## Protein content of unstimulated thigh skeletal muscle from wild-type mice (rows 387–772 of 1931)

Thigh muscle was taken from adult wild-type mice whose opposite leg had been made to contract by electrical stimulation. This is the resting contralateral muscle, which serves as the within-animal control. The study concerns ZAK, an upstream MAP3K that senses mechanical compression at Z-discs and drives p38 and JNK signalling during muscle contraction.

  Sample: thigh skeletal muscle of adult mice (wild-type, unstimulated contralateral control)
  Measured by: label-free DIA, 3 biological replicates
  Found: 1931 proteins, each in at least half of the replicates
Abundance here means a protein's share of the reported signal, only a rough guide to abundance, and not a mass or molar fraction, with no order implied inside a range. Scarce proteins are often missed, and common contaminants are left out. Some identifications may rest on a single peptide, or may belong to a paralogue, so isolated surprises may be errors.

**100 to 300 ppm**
Gene,Protein
Aco1,Cytoplasmic aconitate hydratase
Acp1,Low molecular weight phosphotyrosine protein phosphatase
Adsl,Adenylosuccinate lyase
Aifm1,"Apoptosis-inducing factor 1, mitochondrial"
Aldoart1,Fructose-bisphosphate aldolase
Ankrd2,Ankyrin repeat domain-containing protein 2
Anxa2,Annexin A2
Bsg,Basigin
Calm1/Calm2/Calm3,Calmodulin-1
Cavin4,Caveolae-associated protein 4
Cd36,Platelet glycoprotein 4
Ckb,Creatine kinase B-type
Cox6a2,"Cytochrome c oxidase subunit 6A2, mitochondrial"
Ctsd,Cathepsin D
Dmd,Dystrophin
Echs1,"Enoyl-CoA hydratase, mitochondrial"
Eef1d,Elongation factor 1-delta
Eef1g,Elongation factor 1-gamma
Ehd2,EH domain-containing protein 2
Esd,S-formylglutathione hydrolase
H1-5,Histone H1.5
Hibadh,"3-hydroxyisobutyrate dehydrogenase, mitochondrial"
Hspa1b/Hspa1a,Heat shock 70 kDa protein 1B
Hspg2,Basement membrane-specific heparan sulfate proteoglycan core protein
Jsrp1,Junctional sarcoplasmic reticulum protein 1
Kif21b,Kinesin-like protein KIF21B
Lmna,Prelamin-A/C
Lypla1,Acyl-protein thioesterase 1
Mgst3,"Glutathione S-transferase 3, mitochondrial"
Mpi,Mannose-6-phosphate isomerase
Mt-Cyb,Cytochrome b
Mtco1,Cytochrome c oxidase subunit 1
Ndufa3,NADH dehydrogenase [ubiquinone] 1 alpha subcomplex subunit 3
Ndufv3,"NADH dehydrogenase [ubiquinone] flavoprotein 3, mitochondrial"
Npepps,Puromycin-sensitive aminopeptidase
Ogn,Mimecan
P4hb,Protein disulfide-isomerase
Pcmt1,Protein-L-isoaspartate(D-aspartate) O-methyltransferase
Pdhx,"Pyruvate dehydrogenase protein X component, mitochondrial"
Phka1,"Phosphorylase b kinase regulatory subunit alpha, skeletal muscle isoform"
Phpt1,14 kDa phosphohistidine phosphatase
Plin4,Perilipin-4
Psma1,Proteasome subunit alpha type-1
Qdpr,Dihydropteridine reductase
Rpl19,Large ribosomal subunit protein eL19
Rpl27a,Large ribosomal subunit protein uL15
Rpl31,Large ribosomal subunit protein eL31
Rpl4,Large ribosomal subunit protein uL4
Rplp1,Large ribosomal subunit protein P1
Rps13,Small ribosomal subunit protein uS15
Rps16,Small ribosomal subunit protein uS9
Rps18,Small ribosomal subunit protein uS13
Rps28,Small ribosomal subunit protein eS28
Rps3a,Small ribosomal subunit protein eS1
Rpsa,Small ribosomal subunit protein uS2
Rtn4,Reticulon-4
Sdhc,"Succinate dehydrogenase cytochrome b560 subunit, mitochondrial"
Selenbp1,Methanethiol oxidase
Sh3bgr,SH3 domain-binding glutamic acid-rich protein
Slc25a20,Mitochondrial carnitine/acylcarnitine carrier protein
Snta1,Alpha-1-syntrophin
Spr,Sepiapterin reductase
Sypl2,Synaptophysin-like protein 2
Timm13,Mitochondrial import inner membrane translocase subunit Tim13
Tuba8,Tubulin alpha-8 chain
Ywhaz,14-3-3 protein zeta/delta

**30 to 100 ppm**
Gene,Description
Aamdc,Mth938 domain-containing protein
Abhd11,sn-1-specific diacylglycerol lipase ABHD11
Acaa1a,"3-ketoacyl-CoA thiolase A, peroxisomal"
Acad12,"Acyl-Coenzyme A dehydrogenase family, member 12"
Acot2,"Acyl-coenzyme A thioesterase 2, mitochondrial"
Actr2,Actin-related protein 2
Adh1,Alcohol dehydrogenase 1
Adh5,Alcohol dehydrogenase class-3
Adipoq,Adiponectin
Agpat3,1-acyl-sn-glycerol-3-phosphate acyltransferase gamma
Ahcy,Adenosylhomocysteinase
Aimp2,Aminoacyl tRNA synthase complex-interacting multifunctional protein 2
Akr1a1,Aldo-keto reductase family 1 member A1
Akr1b10,"Aldo-keto reductase family 1, member B10 (aldose reductase)"
Aldh4a1,"Delta-1-pyrroline-5-carboxylate dehydrogenase, mitochondrial"
Aldoc,Fructose-bisphosphate aldolase C
Ank1,Ankyrin-1
Anxa11,Annexin A11
Anxa4,Annexin A4
Anxa5,Annexin A5
Apool,MICOS complex subunit Mic27
Arl6ip5,PRA1 family protein 3
Aspn,Asporin
Asrgl1,Isoaspartyl peptidase/L-asparaginase
Atic,Bifunctional purine biosynthesis protein ATIC
Atl2,Atlastin-2
Bag3,BAG family molecular chaperone regulator 3
Banf1,Barrier-to-autointegration factor
Bcat2,"Branched-chain-amino-acid aminotransferase, mitochondrial"
Bckdha,"2-oxoisovalerate dehydrogenase subunit alpha, mitochondrial"
Blvrb,Flavin reductase (NADPH)
C1qbp,"Complement component 1 Q subcomponent-binding protein, mitochondrial"
Ca2,Carbonic anhydrase 2
Cab39,Calcium-binding protein 39
Cacnb1,Voltage-dependent L-type calcium channel subunit beta-1
Calr,Calreticulin
Calu,Calumenin
Camk2a,Calcium/calmodulin-dependent protein kinase type II subunit alpha
Camk2b,Calcium/calmodulin-dependent protein kinase type II subunit beta
Cand1,Cullin-associated NEDD8-dissociated protein 1
Canx,Calnexin
Cap2,Adenylyl cyclase-associated protein 2
Capn1,Calpain-1 catalytic subunit
Capns1,Calpain small subunit 1
Carnmt1,Carnosine N-methyltransferase
Cavin2,Caveolae-associated protein 2
Cbr1,Carbonyl reductase [NADPH] 1
Cct4,T-complex protein 1 subunit delta
Cct8,T-complex protein 1 subunit theta
Cd99,CD99 antigen
Cdc42,Cell division control protein 42 homolog
Cdh13,Cadherin-13
Cltc,Clathrin heavy chain 1
Cmpk1,UMP-CMP kinase
Cmya5,Cardiomyopathy-associated protein 5
Cndp2,Cytosolic non-specific dipeptidase
Cnih4,Protein cornichon homolog 4
Col12a1,Collagen alpha-1(XII) chain
Col15a1,Collagen alpha-1(XV) chain
Col4a2,Collagen alpha-2(IV) chain
Cops5,COP9 signalosome complex subunit 5
Coq3,"Ubiquinone biosynthesis O-methyltransferase, mitochondrial"
Cox17,Cytochrome c oxidase copper chaperone
Cpt2,"Carnitine O-palmitoyltransferase 2, mitochondrial"
Cse1l,Exportin-2
Cst3,Cystatin-C
Ctbp1,C-terminal-binding protein 1
Cuta,Protein CutA
Dars1,"Aspartate--tRNA ligase, cytoplasmic"
Dbt,"Lipoamide acyltransferase component of branched-chain alpha-keto acid dehydrogenase complex, mitochondrial"
Ddt,D-dopachrome decarboxylase
Ddx3x,ATP-dependent RNA helicase DDX3X
Dhrs4,Dehydrogenase/reductase SDR family member 4
Dnaja2,DnaJ homolog subfamily A member 2
Dnm1l,Dynamin-1-like protein
Dnpep,Aspartyl aminopeptidase
Dstn,Destrin
Dusp23,Dual specificity protein phosphatase 23
Dync1h1,Cytoplasmic dynein 1 heavy chain 1
Ech1,"Delta(3,5)-Delta(2,4)-dienoyl-CoA isomerase, mitochondrial"
Eef1a1,Elongation factor 1-alpha 1
Eef1b,Elongation factor 1-beta
Eif2s1,Eukaryotic translation initiation factor 2 subunit 1
Elob,Elongin-B
Eloc,Elongin-C
Endog,"Endonuclease G, mitochondrial"
Epdr1,Mammalian ependymin-related protein 1
Ephx2,Bifunctional epoxide hydrolase 2
Eprs1,Bifunctional glutamate/proline--tRNA ligase
Fbn1,Fibrillin-1
Fbp2,"Fructose-1,6-bisphosphatase isozyme 2"
Fgb,Fibrinogen beta chain
Fgg,Fibrinogen gamma chain
Fhl3,Four and a half LIM domains protein 3
Fis1,Mitochondrial fission 1 protein
Fkbp3,Peptidyl-prolyl cis-trans isomerase FKBP3
Fth1,Ferritin heavy chain
Gars1,Glycine--tRNA ligase
Gart,Trifunctional purine biosynthetic protein adenosine-3
Gbe1,"1,4-alpha-glucan-branching enzyme"
Glrx3,Glutaredoxin-3
Glud1,"Glutamate dehydrogenase 1, mitochondrial"
Gm49804,RPS10-NUDT3 readthrough
Gmpr,GMP reductase 1
Gng12,Guanine nucleotide-binding protein G(I)/G(S)/G(O) subunit gamma-12
Gpx3,Glutathione peroxidase 3
Grhpr,Glyoxylate reductase/hydroxypyruvate reductase
Grpel1,"GrpE protein homolog 1, mitochondrial"
Gsn,Gelsolin
Gstk1,Glutathione S-transferase kappa 1
Gstm5,Glutathione S-transferase Mu 5
H1-0,Histone H1.0
H1-3,Histone H1.3
Hdhd2,Haloacid dehalogenase-like hydrolase domain-containing protein 2
Hibch,"3-hydroxyisobutyryl-CoA hydrolase, mitochondrial"
Hnrnpa2b1,Heterogeneous nuclear ribonucleoproteins A2/B1
Hnrnpa3,Heterogeneous nuclear ribonucleoprotein A3
Hnrnpk,Heterogeneous nuclear ribonucleoprotein K
Hsd17b10,3-hydroxyacyl-CoA dehydrogenase type-2
Hsp90b1,Endoplasmin
Hspa4,Heat shock 70 kDa protein 4
Hspb2,Heat shock protein beta-2
Hspb8,Heat shock protein beta-8
Ighg2b,Immunoglobulin heavy constant gamma 2B
Igkc,Immunoglobulin kappa constant
Ing3,Inhibitor of growth protein 3
Ints4,Integrator complex subunit 4
Ipo5,Importin-5
Isoc2a,Isochorismatase domain-containing protein 2A
Jph1,Junctophilin-1
Kgd4,Alpha-ketoglutarate dehydrogenase component 4
Klhl40,Kelch-like protein 40
Kng1,Kininogen-1
Kpnb1,Importin subunit beta-1
Lamb2,Laminin subunit beta-2
Lamc1,Laminin subunit gamma-1
Letm1,Mitochondrial proton/calcium exchanger protein
Lonp1,"Lon protease homolog, mitochondrial"
Lrrc20,Leucine-rich repeat-containing protein 20
Macroh2a1,Core histone macro-H2A.1
Map2k6,Dual specificity mitogen-activated protein kinase kinase 6
Map4,Microtubule-associated protein 4
Map7d1,MAP7 domain-containing protein 1
Mapk12,Mitogen-activated protein kinase 12
Mbp,Myelin basic protein
Mccc1,"Methylcrotonoyl-CoA carboxylase subunit alpha, mitochondrial"
Me1,NADP-dependent malic enzyme
Micos10,MICOS complex subunit Mic10
Micos13,MICOS complex subunit MIC13
Mpst,3-mercaptopyruvate sulfurtransferase
Mpz,Myelin protein P0
mt-Nd2,NADH-ubiquinone oxidoreductase chain 2
Mtatp8,ATP synthase F(0) complex subunit 8
Mtdh,Protein LYRIC
Mtnd5,NADH-ubiquinone oxidoreductase chain 5
Mug1,Murinoglobulin-1
Mustn1,Musculoskeletal embryonic nuclear protein 1
Myh9,Myosin-9
Myl6,Myosin light polypeptide 6
Nampt,Nicotinamide phosphoribosyltransferase
Nap1l4,Nucleosome assembly protein 1-like 4
Naxe,NAD(P)H-hydrate epimerase
Ncl,Nucleolin
Ndufb1,NADH dehydrogenase [ubiquinone] 1 beta subcomplex subunit 1
Nid1,Nidogen-1
Nit2,Omega-amidase NIT2
Nol3,Nucleolar protein 3
Nrap,Nebulin-related-anchoring protein
Nutf2,Nuclear transport factor 2
Oat,"Ornithine aminotransferase, mitochondrial"
Ola1,Obg-like ATPase 1
Oxsr1,Serine/threonine-protein kinase OSR1
Pabpc4,Polyadenylate-binding protein
Pbxip1,Pre-B-cell leukemia transcription factor-interacting protein 1
Pcbp1,Poly(rC)-binding protein 1
Pccb,"Propionyl-CoA carboxylase beta chain, mitochondrial"
Pdia3,Protein disulfide-isomerase A3
Pdia6,Protein disulfide-isomerase A6
Pdk2,"[Pyruvate dehydrogenase (acetyl-transferring)] kinase isozyme 2, mitochondrial"
Pdlim1,PDZ and LIM domain protein 1
Pdpr,"Pyruvate dehydrogenase phosphatase regulatory subunit, mitochondrial"
Pgam1,Phosphoglycerate mutase 1
Pgk2,Phosphoglycerate kinase 2
Pgls,6-phosphogluconolactonase
Pgm5,Phosphoglucomutase-like protein 5
Pgp,Glycerol-3-phosphate phosphatase
Phkb,Phosphorylase b kinase regulatory subunit beta
Phkg1,"Phosphorylase b kinase gamma catalytic chain, skeletal muscle/heart isoform"
Plpbp,Pyridoxal phosphate homeostasis protein
Pnp,Purine nucleoside phosphorylase
Ppa1,Inorganic pyrophosphatase
Ppib,Peptidyl-prolyl cis-trans isomerase B
Ppif,"Peptidyl-prolyl cis-trans isomerase F, mitochondrial"
Ppp1ca,Serine/threonine-protein phosphatase PP1-alpha catalytic subunit
Ppp1r3a,Protein phosphatase 1 regulatory subunit 3A
Ppp2ca,Serine/threonine-protein phosphatase 2A catalytic subunit alpha isoform
Ppp3ca,Protein phosphatase 3 catalytic subunit alpha
Prkaa2,5'-AMP-activated protein kinase catalytic subunit alpha-2
Prkaca,cAMP-dependent protein kinase catalytic subunit alpha
Prkacb,cAMP-dependent protein kinase catalytic subunit beta
Prkar2a,cAMP-dependent protein kinase type II-alpha regulatory subunit
Prr33,Proline-rich protein 33
Psma3,Proteasome subunit alpha type-3
Psma5,Proteasome subunit alpha type-5
Psma7,Proteasome subunit alpha type-7
Psmb1,Proteasome subunit beta type-1
Psmb2,Proteasome subunit beta type-2
Psmb3,Proteasome subunit beta type-3
Psmc2,26S proteasome regulatory subunit 7
Psmc3,26S proteasome regulatory subunit 6A
Psmc5,26S proteasome regulatory subunit 8
Psmc6,26S proteasome regulatory subunit 10B
Psmd2,26S proteasome non-ATPase regulatory subunit 2
Rab11b/Rab11a,Ras-related protein Rab-11B
Rab18,Ras-related protein Rab-18
Rab1a,Ras-related protein Rab-1A
Rab1b,Ras-related protein Rab-1B
Rab2a,Ras-related protein Rab-2A
Rab7a,Ras-related protein Rab-7a
Rac1,Ras-related C3 botulinum toxin substrate 1
Rack1,Small ribosomal subunit protein RACK1
Ran,GTP-binding nuclear protein Ran
Rap1a,Ras-related protein Rap-1A
Rars1,"Arginine--tRNA ligase, cytoplasmic"
Rhoa,Transforming protein RhoA
Rmdn1,Regulator of microtubule dynamics protein 1
Rnh1,Ribonuclease inhibitor
Romo1,Reactive oxygen species modulator 1
Rpl11,Large ribosomal subunit protein uL5
Rpl12,Large ribosomal subunit protein uL11
Rpl13,Large ribosomal subunit protein eL13
Rpl14,Large ribosomal subunit protein eL14
Rpl15,Large ribosomal subunit protein eL15
Rpl17,Large ribosomal subunit protein uL22
Rpl18,Large ribosomal subunit protein eL18
Rpl18a,Large ribosomal subunit protein eL20
Rpl22,Large ribosomal subunit protein eL22
Rpl23,Large ribosomal subunit protein uL14
Rpl23a,Large ribosomal subunit protein uL23
Rpl27,Large ribosomal subunit protein eL27
Rpl38,Large ribosomal subunit protein eL38
Rpl5,Large ribosomal subunit protein uL18
Rpl6,Large ribosomal subunit protein eL6
Rpl7,Large ribosomal subunit protein uL30
Rpl7a,Large ribosomal subunit protein eL8
Rpl9,Large ribosomal subunit protein uL6
Rplp0,Large ribosomal subunit protein uL10
Rplp2,Large ribosomal subunit protein P2
Rpn1,Dolichyl-diphosphooligosaccharide--protein glycosyltransferase subunit 1
Rps14,Small ribosomal subunit protein uS11
Rps15a,Small ribosomal subunit protein uS8
Rps19,Small ribosomal subunit protein eS19
Rps2,Small ribosomal subunit protein uS5
Rps20,Small ribosomal subunit protein uS10
Rps21,Small ribosomal subunit protein eS21
Rps24,Small ribosomal subunit protein eS24
Rps25,Small ribosomal subunit protein eS25
Rps26,Small ribosomal subunit protein eS26
Rps6,Small ribosomal subunit protein eS6
Rps7,Small ribosomal subunit protein eS7
Rps8,Small ribosomal subunit protein eS8
Rsu1,Ras suppressor protein 1
Rtn4ip1,"NAD(P)H oxidoreductase RTN4IP1, mitochondrial"
S100a10,Protein S100-A10
Sbk2,Serine/threonine-protein kinase SBK2
Scrn3,Secernin-3
Sdhd,"Succinate dehydrogenase [ubiquinone] cytochrome b small subunit, mitochondrial"
Sdr39u1,Epimerase family protein SDR39U1
Sec22b,Vesicle-trafficking protein SEC22b
Serpina1b,Alpha-1-antitrypsin 1-2
Serpinc1,Antithrombin-III
Sgca,Alpha-sarcoglycan
Sgcg,Gamma-sarcoglycan
Slc16a3,Monocarboxylate transporter 4
Slc25a13,"Electrogenic aspartate/glutamate antiporter SLC25A13, mitochondrial"
Slc37a4,"Solute carrier family 37 (glucose-6-phosphate transporter), member 4"
Slc4a1,Band 3 anion transport protein
Smpx,Small muscular protein
Smtnl2,Smoothelin-like protein 2
Snrpe,Small nuclear ribonucleoprotein E
Speg,Striated muscle-specific serine/threonine-protein kinase
Sptb,"Spectrin beta chain, erythrocytic"
Stac3,SH3 and cysteine-rich domain-containing protein 3
Stat5b,Signal transducer and activator of transcription 5B
Stim1,Stromal interaction molecule 1
Stip1,Stress-induced-phosphoprotein 1
Suclg2,"Succinate--CoA ligase [GDP-forming] subunit beta, mitochondrial"
Surf4,Surfeit locus protein 4
Synm,Synemin
Synpo2l,Synaptopodin 2-like protein
Tagln,Transgelin
Tgm2,Protein-glutamine gamma-glutamyltransferase 2
Thop1,Thimet oligopeptidase
Tigar,"Fructose-2,6-bisphosphatase TIGAR"
Tmco1,Calcium load-activated calcium channel
Tmed9,Transmembrane emp24 domain-containing protein 9
Tmem65,Transmembrane protein 65
Tmod1,Tropomodulin-1
Tomm22,Mitochondrial import receptor subunit TOM22 homolog
Tpt1,Translationally-controlled tumor protein
Ttr,Transthyretin
Tuba3a,Tubulin alpha-3 chain
Tubb2a,Tubulin beta-2A chain
Txnrd1,"Thioredoxin reductase 1, cytoplasmic"
Ube2d1,Ubiquitin-conjugating enzyme E2 D1
Ube2e1/Ube2e3/Ube2e2,Ubiquitin-conjugating enzyme E2 E1
Ube2m,NEDD8-conjugating enzyme Ubc12
Ube2v1,Ubiquitin-conjugating enzyme E2 variant 1
Unc45b,Protein unc-45 homolog B
Uqcrh,"Cytochrome b-c1 complex subunit 6, mitochondrial"
Usp14,Ubiquitin carboxyl-terminal hydrolase 14
Usp5,Ubiquitin carboxyl-terminal hydrolase 5
Vapa,Vesicle-associated membrane protein-associated protein A
Vcl,Vinculin
Wdr1,WD repeat-containing protein 1
Wfs1,Wolframin
Yars1,"Tyrosine--tRNA ligase, cytoplasmic"
Ybx1,Y-box-binding protein 1
Ybx3,Y-box-binding protein 3
Ywhah,14-3-3 protein eta